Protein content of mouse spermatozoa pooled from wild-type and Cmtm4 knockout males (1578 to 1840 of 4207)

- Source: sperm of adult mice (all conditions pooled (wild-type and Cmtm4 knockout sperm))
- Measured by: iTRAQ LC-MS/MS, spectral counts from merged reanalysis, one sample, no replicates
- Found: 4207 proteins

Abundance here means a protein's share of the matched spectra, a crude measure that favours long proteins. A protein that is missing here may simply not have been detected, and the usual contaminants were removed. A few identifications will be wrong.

Tsks (Testis-specific serine kinase substrate): 130 ppm; Drc7 (Dynein regulatory complex subunit 7): 130 ppm; Dmac2l (ATP synthase subunit s, mitochondrial): 130 ppm; Rab5b (Ras-related protein Rab-5B): 130 ppm; Rpl19 (Large ribosomal subunit protein eL19): 130 ppm; Mri1 (Methylthioribose-1-phosphate isomerase): 130 ppm; Ccdc65 (Dynein regulatory complex subunit 2): 130 ppm; Iqcg (Dynein regulatory complex protein 9): 130 ppm; Eif3d (Eukaryotic translation initiation factor 3 subunit D): 130 ppm; Gpx1 (Glutathione peroxidase 1): 130 ppm; Cfap61 (Cilia- and flagella-associated protein 61): 130 ppm; Stom (Stomatin): 130 ppm; Rps24 (Small ribosomal subunit protein eS24): 130 ppm; Cstb (Cystatin-B): 130 ppm; Mars1 (Methionine--tRNA ligase, cytoplasmic): 130 ppm; Glipr1l2 (GLIPR1-like protein 2): 130 ppm; Odad1 (Outer dynein arm-docking complex subunit 1): 130 ppm; Tom1 (Target of Myb1 membrane trafficking protein): 130 ppm.
Cfap95 (Cilia- and flagella-associated protein 95): 130 ppm; Sil1 (Nucleotide exchange factor SIL1): 130 ppm; Gde1 (Glycerophosphodiester phosphodiesterase 1): 130 ppm; Selenof (Selenoprotein F): 130 ppm; Pcyox1l (Prenylcysteine oxidase 1-like): 130 ppm; Gng12 (Guanine nucleotide-binding protein G(I)/G(S)/G(O) subunit gamma-12): 130 ppm; Hpdl (4-hydroxyphenylpyruvate dioxygenase-like protein): 130 ppm; Cfap91 (Cilia- and flagella-associated protein 91): 130 ppm; Atp11a (Phospholipid-transporting ATPase IH): 130 ppm; Ndufc2 (NADH dehydrogenase [ubiquinone] 1 subunit C2): 130 ppm; Tpm1 (Tropomyosin alpha-1 chain): 130 ppm; Eif2s3x (Eukaryotic translation initiation factor 2 subunit 3, X-linked): 130 ppm; Csrp1 (Cysteine and glycine-rich protein 1): 130 ppm; Psma7 (Proteasome subunit alpha type-7): 130 ppm; Clptm1 (Putative lipid scramblase CLPTM1): 130 ppm; Dctn1 (Dynactin subunit 1): 130 ppm; Dkkl1 (Dickkopf-like protein 1): 130 ppm; Spata6 (Spermatogenesis-associated protein 6): 130 ppm.
Ssna1 (Microtubule nucleation factor SSNA1): 130 ppm; Nampt (Nicotinamide phosphoribosyltransferase): 130 ppm; Nup54 (Nuclear pore complex protein Nup54): 130 ppm; Xpnpep3 (Xaa-Pro aminopeptidase 3): 130 ppm; Cox7c (Cytochrome c oxidase subunit 7C, mitochondrial): 130 ppm; Eif3i (Eukaryotic translation initiation factor 3 subunit I): 130 ppm; Npl (N-acetylneuraminate lyase): 130 ppm; Golm1 (Golgi membrane protein 1): 130 ppm; Saraf (Store-operated calcium entry-associated regulatory factor): 130 ppm; Ap1b1 (AP-1 complex subunit beta-1): 130 ppm; Erh (Enhancer of rudimentary homolog): 130 ppm; Ppp1r11 (E3 ubiquitin-protein ligase PPP1R11): 130 ppm; Gcsh (Glycine cleavage system H protein, mitochondrial): 130 ppm; Oaz3 (Ornithine decarboxylase antizyme 3): 130 ppm; Defb18 (Beta-defensin 18): 130 ppm; Rps18 (Small ribosomal subunit protein uS13): 130 ppm; Mtatp8 (ATP synthase F(0) complex subunit 8): 130 ppm; Mybbp1a (Myb-binding protein 1A): 130 ppm.
Cfap141 (Cilia- and flagella-associated protein 141): 130 ppm; Fam162a (Protein FAM162A): 130 ppm; Pate5 (Prostate and testis expressed 5): 130 ppm; Clint1 (Clathrin interactor 1): 130 ppm; Acsf2 (Medium-chain acyl-CoA ligase ACSF2, mitochondrial): 130 ppm; Nln (Neurolysin, mitochondrial): 120 ppm; Cst3 (Cystatin-C): 120 ppm; Atox1 (Copper transport protein ATOX1): 120 ppm; Styxl1 (Serine/threonine/tyrosine interacting-like 1): 120 ppm; Lgals1 (Galectin-1): 120 ppm; Capns1 (Calpain small subunit 1): 120 ppm; Fam3a (Protein FAM3A): 120 ppm; Actl9 (Actin-like protein 9): 120 ppm; Txnl1 (Thioredoxin-like protein 1): 120 ppm; Zw10 (Centromere/kinetochore protein zw10 homolog): 120 ppm; Arxes1 (Adipocyte-related X-chromosome expressed sequence 1): 120 ppm; Ap3b1 (AP-3 complex subunit beta-1): 120 ppm; Cfap206 (Cilia- and flagella-associated protein 206): 120 ppm.
Iqcf5 (IQ domain-containing protein F5): 120 ppm; Poldip2 (Polymerase delta-interacting protein 2): 120 ppm; Ociad1 (OCIA domain-containing protein 1): 120 ppm; G6pc3 (Glucose-6-phosphatase 3): 120 ppm; Magea14 (1700080O16Rik protein): 120 ppm; Slc38a5 (Sodium-coupled neutral amino acid transporter 5): 120 ppm; Ranbp2 (E3 SUMO-protein ligase RanBP2): 120 ppm; Farsa (Phenylalanine--tRNA ligase alpha subunit): 120 ppm; Colgalt1 (Procollagen galactosyltransferase 1): 120 ppm; Skp1 (S-phase kinase-associated protein 1): 120 ppm; Micos13 (MICOS complex subunit MIC13): 120 ppm; Ndufb1 (NADH dehydrogenase [ubiquinone] 1 beta subcomplex subunit 1): 120 ppm; Glrx5 (Glutaredoxin-related protein 5, mitochondrial): 120 ppm; Cp (Ceruloplasmin): 120 ppm; Eif4g1 (Eukaryotic translation initiation factor 4 gamma 1): 120 ppm; Entpd4 (Ectonucleoside triphosphate diphosphohydrolase 4): 120 ppm; Cst12 (Cystatin-12): 120 ppm; Eml4 (Echinoderm microtubule-associated protein-like 4): 120 ppm.
Nedd4 (E3 ubiquitin-protein ligase NEDD4): 120 ppm; Arf4 (ADP-ribosylation factor 4): 120 ppm; Septin2 (Septin-2): 120 ppm; Scamp1 (Secretory carrier-associated membrane protein 1): 120 ppm; C1galt1 (Glycoprotein-N-acetylgalactosamine 3-beta-galactosyltransferase 1): 120 ppm; Ufl1 (E3 UFM1-protein ligase 1): 120 ppm; Cct6b (T-complex protein 1 subunit zeta-2): 120 ppm; Nploc4 (Nuclear protein localization protein 4 homolog): 120 ppm; Rbm14 (RNA-binding protein 14): 120 ppm; Lypd10 (Ly6/PLAUR domain containing 10): 120 ppm; Slc25a35 (Solute carrier family 25 member 35): 120 ppm; Dnaja1 (DnaJ homolog subfamily A member 1): 120 ppm; Ilk (Scaffold protein ILK): 120 ppm; Fkbp5 (Peptidyl-prolyl cis-trans isomerase FKBP5): 120 ppm; Pafah1b1 (Platelet-activating factor acetylhydrolase IB subunit beta): 120 ppm; Col6a3 (Collagen alpha-3(VI) chain): 120 ppm; Fbl (rRNA 2'-O-methyltransferase fibrillarin): 120 ppm; Alcam (CD166 antigen): 120 ppm.
Gpt2 (Alanine aminotransferase 2): 120 ppm; Rpl24 (Large ribosomal subunit protein eL24): 120 ppm; Tsnaxip1 (Translin-associated factor X-interacting protein 1): 120 ppm; Ckmt1 (Creatine kinase U-type, mitochondrial): 120 ppm; Dnm2 (Dynamin-2): 120 ppm; Tmem87a (Transmembrane protein 87A): 120 ppm; Ap1m2 (AP-1 complex subunit mu-2): 120 ppm; Actl10 (Actin-like protein 10): 120 ppm; Mcat (Malonyl-CoA-acyl carrier protein transacylase, mitochondrial): 120 ppm; Cabs1 (Calcium-binding and spermatid-specific protein 1): 120 ppm; Epb41 (Protein 4.1): 120 ppm; Cfap184 (Cilia- and flagella-associated protein 184): 120 ppm; Atp6v0d2 (V-type proton ATPase subunit d 2): 120 ppm; Rhog (Rho-related GTP-binding protein RhoG): 120 ppm; Cst8 (Cystatin-8): 120 ppm; Mttp (Microsomal triglyceride transfer protein large subunit): 120 ppm; Prpsap1 (Phosphoribosyl pyrophosphate synthase-associated protein 1): 120 ppm; Gpx3 (Glutathione peroxidase 3): 120 ppm.
Gtpbp1 (GTP-binding protein 1): 120 ppm; Hsd17b7 (3-keto-steroid reductase/17-beta-hydroxysteroid dehydrogenase 7): 120 ppm; Tpd52l2 (Tumor protein D54): 120 ppm; Adam34 (A disintegrin and metallopeptidase domain 34): 120 ppm; Selenbp1 (Methanethiol oxidase): 120 ppm; Nup62 (Nuclear pore glycoprotein p62): 120 ppm; Rhot1 (Mitochondrial Rho GTPase 1): 120 ppm; Ufsp2 (Ufm1-specific protease 2): 120 ppm; Defb11 (Beta-defensin 11): 120 ppm; Myh14 (Myosin-14): 120 ppm; C4b (Complement C4-B): 120 ppm; Kars1 (Lysine--tRNA ligase): 120 ppm; Alox15 (Polyunsaturated fatty acid lipoxygenase ALOX15): 120 ppm; Nif3l1 (NIF3-like protein 1): 120 ppm; Czib (CXXC motif containing zinc binding protein): 120 ppm; H1-4 (Histone H1.4): 120 ppm; Ndufa1 (NADH dehydrogenase [ubiquinone] 1 alpha subcomplex subunit 1): 120 ppm; Xpo5 (Exportin-5): 120 ppm.
Gmfb (Glia maturation factor beta): 120 ppm; S100a11 (Protein S100-A11): 120 ppm; Prss44 (Serine protease 44): 120 ppm; Eci2 (Enoyl-CoA delta isomerase 2): 120 ppm; Ermp1 (Endoplasmic reticulum metallopeptidase 1): 120 ppm; Esyt2 (Extended synaptotagmin-2): 120 ppm; Clpx (ATP-dependent clpX-like chaperone, mitochondrial): 120 ppm; Bzw1 (eIF5-mimic protein 2): 120 ppm; Gosr2 (Golgi SNAP receptor complex member 2): 110 ppm; Prss52 (Serine protease 52): 110 ppm; Spcs3 (Signal peptidase complex subunit 3): 110 ppm; Rpl21 (Large ribosomal subunit protein eL21): 110 ppm; Pcbp2 (Poly(rC)-binding protein 2): 110 ppm; Gstz1 (Maleylacetoacetate isomerase): 110 ppm; Ppp3r2 (Calcineurin subunit B type 2): 110 ppm; Snap23 (Synaptosomal-associated protein 23): 110 ppm; Gclm (Glutamate--cysteine ligase regulatory subunit): 110 ppm; Atp6v1d (V-type proton ATPase subunit D): 110 ppm.
Pdk1 ([Pyruvate dehydrogenase (acetyl-transferring)] kinase isozyme 1, mitochondrial): 110 ppm; Clta (Clathrin light chain A): 110 ppm; Arpc4 (Actin-related protein 2/3 complex subunit 4): 110 ppm; Cst11 (Cystatin-11): 110 ppm; Prmt1 (Protein arginine N-methyltransferase 1): 110 ppm; Cmtm2b (CKLF-like MARVEL transmembrane domain-containing protein 2B): 110 ppm; Slc25a21 (Mitochondrial 2-oxodicarboxylate carrier): 110 ppm; Adam32 (Disintegrin and metalloproteinase domain-containing protein 32): 110 ppm; Trappc4 (Trafficking protein particle complex subunit 4): 110 ppm; Slc44a5 (Choline transporter-like protein 5): 110 ppm; Wfdc6b (WAP four-disulfide core domain protein 6B): 110 ppm; Rps25 (Small ribosomal subunit protein eS25): 110 ppm; Aimp2 (Aminoacyl tRNA synthase complex-interacting multifunctional protein 2): 110 ppm; Mroh4 (Maestro heat-like repeat family member 4): 110 ppm; Ctps1 (CTP synthase 1): 110 ppm; Acsl3 (Fatty acid CoA ligase Acsl3): 110 ppm; Golm2 (Protein GOLM2): 110 ppm; Dhodh (Dihydroorotate dehydrogenase (quinone), mitochondrial): 110 ppm.
Arpc1b (Actin-related protein 2/3 complex subunit 1B): 110 ppm; Napg (Gamma-soluble NSF attachment protein): 110 ppm; Twf1 (Twinfilin-1): 110 ppm; Creld1 (Protein disulfide isomerase Creld1): 110 ppm; Hnrnpul1 (Heterogeneous nuclear ribonucleoprotein U-like protein 1): 110 ppm; Ccdc116 (Coiled-coil domain-containing protein 116): 110 ppm; Ctbp2 (C-terminal-binding protein 2): 110 ppm; Ankef1 (Ankyrin repeat and EF-hand domain-containing protein 1): 110 ppm; Nudt2 (Bis(5'-nucleosyl)-tetraphosphatase [asymmetrical]): 110 ppm; Snx2 (Sorting nexin-2): 110 ppm; Samd15 (Sterile alpha motif domain-containing protein 15): 110 ppm; Dcn (Decorin): 110 ppm; Endod1 (Endonuclease domain-containing 1 protein): 110 ppm; Pdxk (Pyridoxal kinase): 110 ppm; Psph (Phosphoserine phosphatase): 110 ppm; Nit2 (Omega-amidase NIT2): 110 ppm; Hnrnpc (Heterogeneous nuclear ribonucleoproteins C1/C2): 110 ppm; Galns (N-acetylgalactosamine-6-sulfatase): 110 ppm.
Clpb (Mitochondrial disaggregase): 110 ppm; Actrt2 (Actin-related protein T2): 110 ppm; Sf3b1 (Splicing factor 3B subunit 1): 110 ppm; Stk39 (STE20/SPS1-related proline-alanine-rich protein kinase): 110 ppm; Dcun1d1 (DCN1-like protein 1): 110 ppm; Hp1bp3 (Heterochromatin protein 1-binding protein 3): 110 ppm; Tst (Thiosulfate sulfurtransferase): 110 ppm; Rpl28 (Large ribosomal subunit protein eL28): 110 ppm; Mycbp2 (E3 ubiquitin-protein ligase MYCBP2): 110 ppm; Birc6 (Dual E2 ubiquitin-conjugating enzyme/E3 ubiquitin-protein ligase BIRC6): 110 ppm; Txnrd2 (Thioredoxin reductase 2, mitochondrial): 110 ppm; Cog4 (Conserved oligomeric Golgi complex subunit 4): 110 ppm; BB014433 (Expressed sequence BB014433): 110 ppm; Seh1l (Nucleoporin SEH1): 110 ppm; Hnrnpa0 (Heterogeneous nuclear ribonucleoprotein A0): 110 ppm; Mapk1 (Mitogen-activated protein kinase 1): 110 ppm; Tcp11 (T-complex protein 11): 110 ppm; Etf1 (Eukaryotic peptide chain release factor subunit 1): 110 ppm.
Spint4 (Kunitz-type protease inhibitor 4): 110 ppm; Txndc17 (Thioredoxin domain-containing protein 17): 110 ppm; Derl1 (Derlin-1): 110 ppm; Tmem109 (Voltage-gated monoatomic cation channel TMEM109): 110 ppm; Spint5 (KUNITZ5): 110 ppm; Dpep1 (Dipeptidase 1): 110 ppm; Rpl37a (Large ribosomal subunit protein eL43): 110 ppm; Tollip (Toll-interacting protein): 110 ppm; Get4 (Golgi to ER traffic protein 4 homolog): 110 ppm; Smpd2 (Sphingomyelin phosphodiesterase 2): 110 ppm; Lancl2 (LanC-like protein 2): 110 ppm; Bag5 (BAG family molecular chaperone regulator 5): 110 ppm; Mthfd2 (Bifunctional methylenetetrahydrofolate dehydrogenase/cyclohydrolase, mitochondrial): 110 ppm; Snrpb (Small nuclear ribonucleoprotein-associated protein B): 110 ppm; Acsl6 (Long-chain-fatty-acid--CoA ligase 6): 110 ppm; Sts (Steryl-sulfatase): 110 ppm; Vwa5a (von Willebrand factor A domain-containing protein 5A): 110 ppm; Cant1 (Soluble calcium-activated nucleotidase 1): 110 ppm.
Gclc (Glutamate--cysteine ligase catalytic subunit): 110 ppm; Ipo7 (Importin-7): 110 ppm; Cog3 (Conserved oligomeric Golgi complex subunit 3): 110 ppm; Fsip2l (Fibrous sheath-interacting protein 2-like): 110 ppm; Cpd (Carboxypeptidase D): 110 ppm; Bcs1l (Mitochondrial chaperone BCS1): 110 ppm; Cryl1 (Lambda-crystallin homolog): 110 ppm; Arl3 (ADP-ribosylation factor-like protein 3): 110 ppm; Crisp2 (Cysteine-rich secretory protein 2): 110 ppm; Golt1b (Vesicle transport protein GOT1B): 110 ppm; Isca1 (Iron-sulfur cluster assembly 1 homolog, mitochondrial): 110 ppm; Gpaa1 (GPI-anchor transamidase component GPAA1): 110 ppm; Naca (Nascent polypeptide-associated complex subunit alpha): 110 ppm; Prrc1 (Protein PRRC1): 110 ppm; Rbp1 (Retinol-binding protein 1): 110 ppm; Kif13b (Kinesin family member 13B): 110 ppm; Aldh16a1 (Aldehyde dehydrogenase family 16 member A1): 110 ppm; Pgs1 (CDP-diacylglycerol--glycerol-3-phosphate 3-phosphatidyltransferase, mitochondrial): 110 ppm.
Sun2 (SUN domain-containing protein 2): 110 ppm; Slc35b2 (Adenosine 3'-phospho 5'-phosphosulfate transporter 1): 110 ppm; Gmppb (Mannose-1-phosphate guanylyltransferase catalytic subunit beta): 110 ppm; Lum (Lumican): 110 ppm; Ano1 (Anoctamin-1): 110 ppm; Khsrp (Far upstream element-binding protein 2): 110 ppm; Snx6 (Sorting nexin-6): 100 ppm; B2m (Beta-2-microglobulin): 100 ppm; Tuba8 (Tubulin alpha-8 chain): 100 ppm; Aqp7 (Aquaporin-7): 100 ppm; Rps20 (Small ribosomal subunit protein uS10): 100 ppm.